PXL1 – Paxillin-like protein 1, Saccharomyces cerevisiae [P36166]

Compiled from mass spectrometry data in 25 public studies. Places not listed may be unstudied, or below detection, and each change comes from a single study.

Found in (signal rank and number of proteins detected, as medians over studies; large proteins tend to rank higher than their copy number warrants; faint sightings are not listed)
- meiotic cells — #1600 of 2600 (1 study)
- cultured cells — #2300 of 3900 (18 studies, middle half 1900 to 2600)

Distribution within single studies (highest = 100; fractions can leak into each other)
- fractions of cultured cells: ER membranes, Rtn1 immunoisolation 100, whole 25, crude membranes 21, carbonate-washed membranes 20

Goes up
- whi2 deletion vs wild type, in Saccharomyces cerevisiae P1 strain colonies grown 4 days on GMA medium: 1.5× (n=3)
- psr1 psr2 double deletion vs wild type, in Saccharomyces cerevisiae P1 strain colonies grown 4 days on GMA medium: 1.6× (n=3)
- prior heat shock vs no heat shock, 1 h glucose starvation, in haploid Saccharomyces cerevisiae cells grown in SCD medium: 1.7× (n=4)

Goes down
- tunicamycin (4 h) vs untreated, in wild-type Saccharomyces cerevisiae cells grown in SCD medium: quantified only in WT untreated (n=4)

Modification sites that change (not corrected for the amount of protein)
- S121 phosphorylation (P36166): nitrogen starvation vs exponential growth, wild type, in Saccharomyces cerevisiae wild-type cells grown in synthetic dextrose complete medium: 1.9× lower (n=6)
- S124 phosphorylation (P36166): rapamycin for 1 h vs untreated, in npr1 deletion cells, in Saccharomyces cerevisiae cells grown in synthetic dextrose complete medium: 1.8× higher (n=3)
- S124 phosphorylation (P36166): nitrogen starvation vs exponential growth, wild type, in Saccharomyces cerevisiae wild-type cells grown in synthetic dextrose complete medium: 1.8× higher (n=6)
- S135 phosphorylation (P36166): heat shock vs exponential growth, both untreated, in Saccharomyces cerevisiae cells grown in SD medium: 7.8× lower (n=3)
- S135 phosphorylation (P36166): starvation vs exponential growth, in Saccharomyces cerevisiae BY4741 cells: quantified only in Exponential (n=2)
- S193 phosphorylation (P36166): heat shock vs exponential growth, both untreated, in Saccharomyces cerevisiae cells grown in SD medium: quantified only in heat shock untreated (n=3)
- S193 phosphorylation (P36166): nitrogen starvation vs exponential growth, wild type, in Saccharomyces cerevisiae wild-type cells grown in synthetic dextrose complete medium: 1.6× higher (n=6)
- S303 phosphorylation (P36166): heat shock vs exponential growth, both untreated, in Saccharomyces cerevisiae cells grown in SD medium: quantified only in exponential untreated (n=3)
- S311 phosphorylation (P36166): nitrogen starvation vs exponential growth, wild type, in Saccharomyces cerevisiae wild-type cells grown in synthetic dextrose complete medium: 1.6× lower (n=6)
- S344 phosphorylation (P36166): rim15 deletion vs wild type, both treated with rapamycin for 1 h, in Saccharomyces cerevisiae cells grown in synthetic dextrose complete medium: 3.2× lower (n=3)
- S4 phosphorylation (P36166): nitrogen starvation vs exponential growth, wild type, in Saccharomyces cerevisiae wild-type cells grown in synthetic dextrose complete medium: 1.6× lower (n=6)
- S43 phosphorylation (P36166): 8 days of starvation vs exponential growth, both untreated, in Saccharomyces cerevisiae cells grown in SD medium: quantified only in exponential untreated (n=3)
- S46 phosphorylation (P36166): starvation vs exponential growth, in Saccharomyces cerevisiae BY4741 cells: 2× lower (n=2)
- S46 and/or S50 phosphorylation (P36166): heat shock vs exponential growth, both untreated, in Saccharomyces cerevisiae cells grown in SD medium: quantified only in exponential untreated (n=3)
- S485 phosphorylation (P36166): 8 days of starvation vs exponential growth, both untreated, in Saccharomyces cerevisiae cells grown in SD medium: 7.7× lower (n=3)
- S485 phosphorylation (P36166): nitrogen starvation vs exponential growth, wild type, in Saccharomyces cerevisiae wild-type cells grown in synthetic dextrose complete medium: 2.1× higher (n=6)
- S50 phosphorylation (P36166): nitrogen starvation vs exponential growth, wild type, in Saccharomyces cerevisiae wild-type cells grown in synthetic dextrose complete medium: 2.1× lower (n=6)
- S53 phosphorylation (P36166): heat shock vs exponential growth, both untreated, in Saccharomyces cerevisiae cells grown in SD medium: quantified only in exponential untreated (n=3)
- S53 phosphorylation (P36166): nitrogen starvation vs exponential growth, wild type, in Saccharomyces cerevisiae wild-type cells grown in synthetic dextrose complete medium: 3× higher (n=6)
- S53 phosphorylation (P36166): starvation vs exponential growth, in Saccharomyces cerevisiae BY4741 cells: quantified only in Exponential (n=2)
- S63 phosphorylation (P36166): 8 days of starvation vs exponential growth, both untreated, in Saccharomyces cerevisiae cells grown in SD medium: 12× lower (n=3)
- S63 phosphorylation (P36166): starvation vs exponential growth, in Saccharomyces cerevisiae BY4741 cells: 3.7× lower (n=2)
- S67 phosphorylation (P36166): nitrogen starvation vs exponential growth, wild type, in Saccharomyces cerevisiae wild-type cells grown in synthetic dextrose complete medium: 1.6× lower (n=6)
- S8 phosphorylation (P36166): nitrogen starvation vs exponential growth, wild type, in Saccharomyces cerevisiae wild-type cells grown in synthetic dextrose complete medium: 1.7× lower (n=6)
- S85 phosphorylation (P36166): nitrogen starvation vs exponential growth, wild type, in Saccharomyces cerevisiae wild-type cells grown in synthetic dextrose complete medium: 2.4× lower (n=6)
- T116 phosphorylation (P36166): nocodazole mitotic arrest (90 min) vs early S-phase (30 min) after release from G1, in W303 Saccharomyces cerevisiae cells synchronized in G1 with alpha factor and released: 1.4× lower (n=3)
- T301 phosphorylation (P36166): rapamycin for 1 h vs untreated, in npr1 deletion cells, in Saccharomyces cerevisiae cells grown in synthetic dextrose complete medium: 1.8× higher (n=3)
- T301 phosphorylation (P36166): 8 days of starvation vs exponential growth, both untreated, in Saccharomyces cerevisiae cells grown in SD medium: quantified only in day 8 untreated (n=3)
- T301 phosphorylation (P36166): heat shock vs exponential growth, both untreated, in Saccharomyces cerevisiae cells grown in SD medium: quantified only in heat shock untreated (n=3)
- T44 phosphorylation (P36166): nitrogen starvation vs exponential growth, wild type, in Saccharomyces cerevisiae wild-type cells grown in synthetic dextrose complete medium: 2.1× lower (n=6)
- T460 phosphorylation (P36166): nitrogen starvation vs exponential growth, wild type, in Saccharomyces cerevisiae wild-type cells grown in synthetic dextrose complete medium: 1.7× higher (n=6)